== MI domain-containing protein (LOC100781275), Glycine max ==

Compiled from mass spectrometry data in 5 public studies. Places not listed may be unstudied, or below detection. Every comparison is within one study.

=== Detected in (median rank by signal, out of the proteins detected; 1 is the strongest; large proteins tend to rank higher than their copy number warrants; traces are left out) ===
- tofu | no. 580 of 1300 (1 study)
- root | no. 1600 of 5500 (1 study)
- leaf | no. 1900 of 7200 (1 study)
- alternative protein food | no. 1700 of 4300 (1 study)
- seed | no. 1700 of 3500 (1 study)